GCHFR (GTP cyclohydrolase 1 feedback regulatory protein), Gallus gallus

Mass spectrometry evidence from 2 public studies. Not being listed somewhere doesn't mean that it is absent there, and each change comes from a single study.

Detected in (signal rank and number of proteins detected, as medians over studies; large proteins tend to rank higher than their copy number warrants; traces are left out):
liver	no. 2200 of 5300 (1 study)

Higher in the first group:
day 15 vs day 1 of chondrogenic culture — chondrogenic micromass cultures from chicken embryonic limb bud chondroprogenitor cells — quantified only in Day 15 (n=3)
day 6 vs day 1 of chondrogenic culture — chondrogenic micromass cultures from chicken embryonic limb bud chondroprogenitor cells — quantified only in Day 6 (n=3)